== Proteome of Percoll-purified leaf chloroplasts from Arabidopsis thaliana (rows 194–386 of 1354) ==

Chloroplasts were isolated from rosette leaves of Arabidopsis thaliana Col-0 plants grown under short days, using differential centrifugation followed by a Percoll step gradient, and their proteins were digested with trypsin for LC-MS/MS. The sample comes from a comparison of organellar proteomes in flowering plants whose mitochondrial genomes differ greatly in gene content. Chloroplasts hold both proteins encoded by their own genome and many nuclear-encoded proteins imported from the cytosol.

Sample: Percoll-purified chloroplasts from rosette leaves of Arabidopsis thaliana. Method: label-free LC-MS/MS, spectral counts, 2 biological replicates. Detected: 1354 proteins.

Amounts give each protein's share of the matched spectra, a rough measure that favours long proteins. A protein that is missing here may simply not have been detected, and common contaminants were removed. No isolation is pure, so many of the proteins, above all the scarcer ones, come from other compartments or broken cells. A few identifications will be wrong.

Rank	Symbol	Name	Share (%)	Found in	Usual location
194	HCAR	7-hydroxymethyl chlorophyll a reductase, chloroplastic	0.11	2/2	plastid and chloroplast
195	MPA1	Puromycin-sensitive aminopeptidase	0.11	2/2	
196	TL17	Thylakoid lumenal 17.4 kDa protein, chloroplastic	0.11	2/2	plastid and chloroplast
197	PME3	Pectinesterase/pectinesterase inhibitor 3	0.11	2/2	secreted and extracellular space
198	GSH1	Glutamate--cysteine ligase, chloroplastic	0.11	2/2	plastid and chloroplast
199	SHM1	Serine hydroxymethyltransferase 1, mitochondrial	0.11	2/2	mitochondrion and cytoplasm
200	VDE1	Violaxanthin de-epoxidase, chloroplastic	0.11	2/2	plastid and chloroplast
201	AT9943_LOCUS12074	(thale cress) hypothetical protein	0.11	2/2	
202	CRD1	Magnesium-protoporphyrin IX monomethyl ester [oxidative] cyclase, chloroplastic	0.11	2/2	plastid and chloroplast
203	CURT1A	Protein CURVATURE THYLAKOID 1A, chloroplastic	0.11	2/2	plastid and chloroplast
204	PSB27-1	Photosystem II repair protein PSB27-H1, chloroplastic	0.11	2/2	plastid and chloroplast
205	LHCA2	Photosystem I chlorophyll a/b-binding protein 2, chloroplastic	0.11	2/2	plastid and chloroplast
206	ABC1K3	Protein ACTIVITY OF BC1 COMPLEX KINASE 3, chloroplastic	0.11	2/2	plastid and chloroplast
207	rpl2-A	Large ribosomal subunit protein uL2cz/uL2cy	0.11	2/2	plastid and chloroplast
208	DRT112	Plastocyanin major isoform, chloroplastic	0.11	2/2	plastid and chloroplast
209	ISPG	4-hydroxy-3-methylbut-2-en-1-yl diphosphate synthase (ferredoxin), chloroplastic	0.11	2/2	plastid and chloroplast
210	AXX17_At2g31980	RRM domain-containing protein	0.11	2/2	
211	LHCB4.2	Chlorophyll a-b binding protein CP29.2, chloroplastic	0.11	2/2	plastid and chloroplast
212	LPD2	Dihydrolipoyl dehydrogenase 2, chloroplastic	0.11	2/2	plastid and chloroplast
213	HISN4	Imidazole glycerol phosphate synthase hisHF, chloroplastic	0.11	2/2	plastid and chloroplast
214	CLPB3	Chaperone protein ClpB3, chloroplastic	0.11	2/2	plastid and chloroplast
215	EMB2360	Glutathione reductase, chloroplastic	0.11	2/2	plastid and chloroplast
216	HSP70-1	Heat shock 70 kDa protein 1	0.11	2/2	cytoplasm and cytosol
217	TPP2	Tripeptidyl-peptidase 2	0.11	2/2	
218	C24_LOCUS11105	Probable glutamyl endopeptidase, chloroplastic	0.11	2/2	
219	HEME2	Uroporphyrinogen decarboxylase 2, chloroplastic	0.11	2/2	plastid and chloroplast
220	ESM1	GDSL esterase/lipase ESM1	0.11	2/2	secreted
221	At3g47520	Malate dehydrogenase, chloroplastic	0.11	2/2	plastid and chloroplast
222	EMB3003	Dihydrolipoyllysine-residue acetyltransferase component 5 of pyruvate dehydrogenase complex, chloroplastic	0.11	2/2	plastid and chloroplast
223	RPL13	Large ribosomal subunit protein uL13c	0.1	2/2	plastid and chloroplast
224	NDC1	Alternative NAD(P)H-ubiquinone oxidoreductase C1, chloroplastic/mitochondrial	0.1	2/2	mitochondrion and plastid
225	rpoC2	DNA-directed RNA polymerase subunit beta''	0.1	2/2	plastid and chloroplast
226	SBE2.1	1,4-alpha-glucan-branching enzyme 2-1, chloroplastic/amyloplastic	0.1	2/2	plastid and chloroplast
227	LIL3.2	Light-harvesting complex-like protein 3 isotype 2, chloroplastic	0.1	2/2	plastid and chloroplast
228	PAP12	Probable plastid-lipid-associated protein 12, chloroplastic	0.1	2/2	plastid and chloroplast
229	PNSL5	Photosynthetic NDH subunit of lumenal location 5, chloroplastic	0.1	2/2	plastid and chloroplast
230	ERD14	Dehydrin ERD14	0.1	2/2	
231	EMB86	Alanine--tRNA ligase, chloroplastic/mitochondrial	0.1	2/2	plastid and chloroplast
232	At2g19940	Probable N-acetyl-gamma-glutamyl-phosphate reductase, chloroplastic	0.1	2/2	plastid and chloroplast
233	MDAR5	Monodehydroascorbate reductase, chloroplastic/mitochondrial	0.1	2/2	plastid and chloroplast
234	rpoB	DNA-directed RNA polymerase subunit beta	0.1	2/2	plastid and chloroplast
235	PAO	Pheophorbide a oxygenase, chloroplastic	0.1	2/2	plastid and chloroplast
236	PSAE1	Photosystem I reaction center subunit IV A, chloroplastic	0.1	2/2	plastid and chloroplast
237	LHCA1	Chlorophyll a-b binding protein 6, chloroplastic	0.1	2/2	plastid and chloroplast
238	PAP3	Probable plastid-lipid-associated protein 3, chloroplastic	0.1	2/2	plastid and chloroplast
239	AN1_LOCUS22495	Rubredoxin family protein	0.099	2/2	
240	GSTF2	Glutathione S-transferase F2	0.099	2/2	cytoplasm and cytosol
241	PHS2	Alpha-glucan phosphorylase 2, cytosolic	0.099	1/2	cytoplasm
242	CPN20	20 kDa chaperonin, chloroplastic	0.098	2/2	plastid and chloroplast
243	PPA6	Soluble inorganic pyrophosphatase 6, chloroplastic	0.098	2/2	plastid and chloroplast
244	ACO3	Aconitate hydratase 3, mitochondrial	0.098	2/2	mitochondrion and cytoplasm
245	CHLI1	Magnesium-chelatase subunit ChlI-1, chloroplastic	0.097	2/2	plastid and chloroplast
246	PYD1	Dihydropyrimidine dehydrogenase (NADP(+)), chloroplastic	0.097	2/2	plastid and chloroplast
247	DHS2	Phospho-2-dehydro-3-deoxyheptonate aldolase 2, chloroplastic	0.097	2/2	plastid and chloroplast
248	At4g33500	Probable protein phosphatase 2C 62	0.097	2/2	
249	MED24.18	Thioredoxin family protein	0.097	2/2	
250	SHM3	Serine hydroxymethyltransferase 3, chloroplastic	0.097	2/2	plastid and chloroplast
251	HCF173	Protein HIGH CHLOROPHYLL FLUORESCENCE PHENOTYPE 173, chloroplastic	0.097	2/2	plastid and chloroplast
252	PAP8	Probable plastid-lipid-associated protein 8, chloroplastic	0.096	2/2	plastid and chloroplast
253	VHA-A	V-type proton ATPase catalytic subunit A	0.096	2/2	vacuole
254	EGY2	Probable zinc metalloprotease EGY2, chloroplastic	0.096	2/2	plastid and chloroplast
255	TS1	Threonine synthase 1, chloroplastic	0.096	2/2	plastid and chloroplast
256	At2g34460	Uncharacterized protein At2g34460, chloroplastic	0.096	2/2	plastid and chloroplast
257	GDH1	Glycine cleavage system H protein 1, mitochondrial	0.095	2/2	mitochondrion
258	GDCST	Aminomethyltransferase, mitochondrial	0.094	2/2	mitochondrion
259	GLO1	Glycolate oxidase 1	0.094	2/2	peroxisome
260	At5g47190	Large ribosomal subunit protein bL19cy	0.094	2/2	plastid and chloroplast
261	AT9943_LOCUS13402	Clustered mitochondria protein homolog	0.094	2/2	
262	RPI3	Probable ribose-5-phosphate isomerase 3, chloroplastic	0.093	2/2	plastid and chloroplast
263	At1g50450	At1g50450/F11F12_20	0.093	2/2	
264	At4g27700	Rhodanese-like domain-containing protein 14, chloroplastic	0.093	2/2	plastid and chloroplast
265	STR9	Rhodanese-like domain-containing protein 9, chloroplastic	0.093	2/2	plastid and chloroplast
266	AT9943_LOCUS5972	(thale cress) hypothetical protein	0.092	2/2	
267	IIL1	3-isopropylmalate dehydratase large subunit, chloroplastic	0.092	2/2	plastid and chloroplast
268	PNSB1	Photosynthetic NDH subunit of subcomplex B 1, chloroplastic	0.092	2/2	plastid and chloroplast
269	PIP1-1	Aquaporin PIP1-1	0.091	2/2	cell membrane
270	AXX17_At2g22160	(thale cress) hypothetical protein	0.091	2/2	
271	PNSL1	Photosynthetic NDH subunit of lumenal location 1, chloroplastic	0.09	2/2	plastid and chloroplast
272	PNP1	Polyribonucleotide nucleotidyltransferase 1, chloroplastic	0.09	2/2	plastid and chloroplast
273	At1g07660	Histone H4	0.09	2/2	nucleus and chromosome
274	PYRB	Aspartate carbamoyltransferase, chloroplastic	0.09	2/2	plastid and chloroplast
275	RPL3A	Large ribosomal subunit protein uL3c	0.09	2/2	plastid and chloroplast
276	At1g67280	Probable lactoylglutathione lyase, chloroplastic	0.089	2/2	plastid and chloroplast
277	FKBP16-4	Peptidyl-prolyl cis-trans isomerase FKBP16-4, chloroplastic	0.089	2/2	plastid and chloroplast
278	LIL3.1	Light-harvesting complex-like protein 3 isotype 1, chloroplastic	0.088	2/2	plastid and chloroplast
279	TSB1	Tryptophan synthase beta chain 1, chloroplastic	0.088	2/2	plastid and chloroplast
280	GAPA2	Glyceraldehyde-3-phosphate dehydrogenase GAPA2, chloroplastic	0.088	2/2	plastid and chloroplast
281	CP33	RNA-binding protein CP33, chloroplastic	0.087	2/2	plastid and chloroplast
282	At3g10130	Heme-binding-like protein At3g10130, chloroplastic	0.087	2/2	plastid and chloroplast
283	LAP2	Leucine aminopeptidase 2, chloroplastic	0.086	2/2	plastid and chloroplast
284	OOP	Organellar oligopeptidase A, chloroplastic/mitochondrial	0.086	2/2	mitochondrion and plastid
285	At4g02530	Thylakoid lumenal 16.5 kDa protein, chloroplastic	0.086	2/2	plastid and chloroplast
286	FKBP16-3	Peptidyl-prolyl cis-trans isomerase FKBP16-3, chloroplastic	0.086	2/2	plastid and chloroplast
287	APE1	Acclimation of photosynthesis to environment	0.086	2/2	
288	KEA1	K(+) efflux antiporter 1, chloroplastic	0.085	2/2	plastid and chloroplast
289	ACS	Acetyl-coenzyme A synthetase, chloroplastic/glyoxysomal	0.085	2/2	plastid and chloroplast
290	ABC1K8	Protein ACTIVITY OF BC1 COMPLEX KINASE 8, chloroplastic	0.084	2/2	plastid and chloroplast
291	PGRL1B	PGR5-like protein 1B, chloroplastic	0.084	2/2	plastid and chloroplast
292	HEMB1	Delta-aminolevulinic acid dehydratase 1, chloroplastic	0.084	2/2	plastid and chloroplast
293	TGD2	Protein TRIGALACTOSYLDIACYLGLYCEROL 2, chloroplastic	0.084	2/2	plastid and chloroplast
294	MAH20.10	Ribosomal RNA small subunit methyltransferase J	0.084	2/2	
295	IGPS	Indole-3-glycerol phosphate synthase, chloroplastic	0.084	2/2	plastid and chloroplast
296	LPA1	Protein LOW PSII ACCUMULATION 1, chloroplastic	0.083	2/2	plastid and chloroplast
297	RPL12A	Large ribosomal subunit protein bL12cz	0.083	2/2	plastid and chloroplast
298	EMB1144	Chorismate synthase, chloroplastic	0.083	2/2	plastid and chloroplast
299	At1g24360	3-oxoacyl-[acyl-carrier-protein] reductase, chloroplastic	0.083	2/2	plastid and chloroplast
300	DSP4	Phosphoglucan phosphatase DSP4, chloroplastic	0.083	2/2	plastid and chloroplast
301	GLYK	D-glycerate 3-kinase, chloroplastic	0.082	2/2	plastid and chloroplast
302	At2g44640	Expressed protein	0.082	2/2	
303	TIC40	Protein TIC 40, chloroplastic	0.082	2/2	plastid and chloroplast
304	RPS13	Small ribosomal subunit protein uS13c	0.081	2/2	plastid and chloroplast
305	BAM2	Beta-amylase 2, chloroplastic	0.081	2/2	plastid and chloroplast
306	TL20.3	Thylakoid lumenal protein TL20.3, chloroplastic	0.081	2/2	plastid and chloroplast
307	FKBP19	Peptidyl-prolyl cis-trans isomerase FKBP19, chloroplastic	0.081	2/2	plastid and chloroplast
308	PGRL1A	PGR5-like protein 1A, chloroplastic	0.081	2/2	plastid and chloroplast
309	MEE13.8	P-loop containing nucleoside triphosphate hydrolases superfamily protein	0.081	2/2	
310	LIR1	Light-regulated protein 1, chloroplastic	0.08	2/2	plastid and chloroplast
311	A1	Elongation factor 1-alpha 1	0.08	2/2	cytoplasm
312	MOD1	Enoyl-[acyl-carrier-protein] reductase [NADH], chloroplastic	0.08	2/2	plastid and chloroplast
313	CHL	Chloroplastic lipocalin	0.08	2/2	plastid and chloroplast
314	OEP161	Outer envelope pore protein 16-1, chloroplastic	0.08	2/2	plastid and chloroplast
315	ZDS1	Zeta-carotene desaturase, chloroplastic/chromoplastic	0.079	2/2	plastid and chloroplast
316	PPD5	PsbP domain-containing protein 5, chloroplastic	0.079	2/2	plastid and chloroplast
317	TIC56	Protein TIC 56, chloroplastic	0.079	2/2	plastid and chloroplast
318	HSP70-7	Heat shock 70 kDa protein 7, chloroplastic	0.079	2/2	plastid and chloroplast
319	rps4	Small ribosomal subunit protein uS4c	0.079	2/2	plastid and chloroplast
320	NOL	Chlorophyll(ide) b reductase NOL, chloroplastic	0.078	2/2	plastid and chloroplast
321	PNSL4	Photosynthetic NDH subunit of lumenal location 4, chloroplastic	0.078	2/2	plastid and chloroplast
322	CLPP4	ATP-dependent Clp protease proteolytic subunit 4, chloroplastic	0.078	2/2	plastid and chloroplast
323	PGLP1B	Phosphoglycolate phosphatase 1B, chloroplastic	0.078	2/2	plastid and chloroplast
324	AT9943_LOCUS7317	(thale cress) hypothetical protein	0.078	2/2	
325	TGG1	Myrosinase 1	0.078	2/2	vacuole
326	At3g47070	Uncharacterized protein At3g47070	0.078	2/2	
327	ALDH3I1	Aldehyde dehydrogenase family 3 member I1, chloroplastic	0.078	2/2	plastid and chloroplast
328	PPD6	PsbP domain-containing protein 6, chloroplastic	0.078	2/2	plastid and chloroplast
329	ALB3	Inner membrane protein ALBINO3, chloroplastic	0.078	2/2	plastid and chloroplast
330	SCY1	Preprotein translocase subunit SCY1, chloroplastic	0.077	2/2	plastid and chloroplast
331	RPL15	Large ribosomal subunit protein uL15c	0.077	2/2	plastid and chloroplast
332	OHP2	Light-harvesting complex-like protein OHP2, chloroplastic	0.077	2/2	plastid and chloroplast
333	AN1_LOCUS22108	Transaldolase	0.077	2/2	
334	FLU	Protein FLUORESCENT IN BLUE LIGHT, chloroplastic	0.077	2/2	plastid and chloroplast
335	PKP1	Plastidial pyruvate kinase 1, chloroplastic	0.077	2/2	plastid and chloroplast
336	PPD4	PsbP domain-containing protein 4, chloroplastic	0.076	2/2	plastid and chloroplast
337	AT9943_LOCUS1275	aspartate-semialdehyde dehydrogenase	0.076	2/2	
338	ndhF	NAD(P)H-quinone oxidoreductase subunit 5, chloroplastic	0.076	2/2	plastid and chloroplast
339	At1g17220	Translation initiation factor IF-2, chloroplastic	0.076	2/2	plastid and chloroplast
340	ISPH	4-hydroxy-3-methylbut-2-enyl diphosphate reductase, chloroplastic	0.076	2/2	plastid and chloroplast
341	THF1	Protein THYLAKOID FORMATION 1, chloroplastic	0.076	2/2	plastid and chloroplast
342	CLPP5	ATP-dependent Clp protease proteolytic subunit 5, chloroplastic	0.075	2/2	plastid and chloroplast
343	RIDA	Reactive Intermediate Deaminase A, chloroplastic	0.075	2/2	plastid and chloroplast
344	EMB2004	RNI-like superfamily protein	0.075	2/2	
345	TGG2	Myrosinase 2	0.075	2/2	
346	G6PD1	Glucose-6-phosphate 1-dehydrogenase 1, chloroplastic	0.075	2/2	plastid and chloroplast
347	IPMS1	2-isopropylmalate synthase 1, chloroplastic	0.075	2/2	plastid and chloroplast
348	LSMT-L	[Fructose-bisphosphate aldolase]-lysine N-methyltransferase, chloroplastic	0.075	2/2	plastid and chloroplast
349	RPL11	Large ribosomal subunit protein uL11c	0.074	2/2	plastid and chloroplast
350	HCF164	Thioredoxin-like protein HCF164, chloroplastic	0.074	2/2	plastid and chloroplast
351	DJA6	Chaperone protein dnaJ A6, chloroplastic	0.074	2/2	plastid and chloroplast
352	ndhM	NAD(P)H-quinone oxidoreductase subunit M, chloroplastic	0.074	2/2	plastid and chloroplast
353	CBBY	CBBY-like protein	0.073	2/2	plastid and chloroplast
354	GYRA	DNA gyrase subunit A, chloroplastic/mitochondrial	0.073	2/2	plastid and chloroplast
355	At5g47030	ATP synthase subunit delta', mitochondrial	0.073	2/2	mitochondrion
356	AT9943_LOCUS21233	Cellulose synthase	0.073	2/2	
357	OEP80	Outer envelope protein 80, chloroplastic	0.073	2/2	plastid and chloroplast
358	rps7-A	Small ribosomal subunit protein uS7cz/uS7cy	0.073	2/2	plastid and chloroplast
359	AKHSDH1	Bifunctional aspartokinase/homoserine dehydrogenase 1, chloroplastic	0.073	2/2	plastid and chloroplast
360	RCCR	Red chlorophyll catabolite reductase, chloroplastic	0.072	2/2	plastid and chloroplast
361	RPL9	Large ribosomal subunit protein bL9c	0.072	2/2	plastid and chloroplast
362	At3g57050	Cystathionine beta-lyase, chloroplastic	0.072	2/2	plastid and chloroplast
363	PU1	Pullulanase 1, chloroplastic	0.072	2/2	plastid and chloroplast
364	AN1_LOCUS9423	(thale cress) hypothetical protein	0.071	2/2	
365	rpl14	Large ribosomal subunit protein uL14c	0.071	2/2	plastid and chloroplast
366	OVA6	Proline--tRNA ligase, chloroplastic/mitochondrial	0.071	2/2	plastid and chloroplast
367	At5g10160	3-hydroxyacyl-[acyl-carrier-protein] dehydratase	0.071	2/2	
368	AT9943_LOCUS5174	phosphoglucomutase (alpha-D-glucose-1,6-bisphosphate-dependent)	0.071	2/2	
369	PPD1	PsbP domain-containing protein 1, chloroplastic	0.071	2/2	plastid and chloroplast
370	MNJ8.18	AT5g37360/MNJ8_150	0.071	2/2	
371	DHQS	3-dehydroquinate synthase, chloroplastic	0.071	2/2	plastid and chloroplast
372	FAB2	Stearoyl-[acyl-carrier-protein] 9-desaturase 7, chloroplastic	0.071	2/2	plastid and chloroplast
373	LSF1	Phosphoglucan phosphatase LSF1, chloroplastic	0.071	2/2	plastid and chloroplast
374	AT9943_LOCUS7823	(thale cress) hypothetical protein	0.07	2/2	
375	ndhU	NAD(P)H-quinone oxidoreductase subunit U, chloroplastic	0.07	2/2	plastid and chloroplast
376	LHCA5	Photosystem I chlorophyll a/b-binding protein 5, chloroplastic	0.07	2/2	plastid and chloroplast
377	DXR	1-deoxy-D-xylulose 5-phosphate reductoisomerase, chloroplastic	0.07	2/2	plastid and chloroplast
378	PAP9	Probable plastid-lipid-associated protein 9, chloroplastic	0.07	2/2	plastid and chloroplast
379	PAP2	Probable plastid-lipid-associated protein 2, chloroplastic	0.07	2/2	plastid and chloroplast
380	VTE1	Tocopherol cyclase, chloroplastic	0.07	2/2	plastid and chloroplast
381	F21F14.40	AT3g61870/F21F14_40	0.07	2/2	
382	COR15B	Protein COLD-REGULATED 15B, chloroplastic	0.069	2/2	plastid and chloroplast
383	FER1	Ferritin-1, chloroplastic	0.069	2/2	plastid and chloroplast
384	DVR	Divinyl chlorophyllide a 8-vinyl-reductase, chloroplastic	0.069	2/2	plastid and chloroplast
385	AXX17_At5g66020	UspA domain-containing protein	0.068	2/2	
386	RPS20	Small ribosomal subunit protein bS20c	0.068	2/2	plastid and chloroplast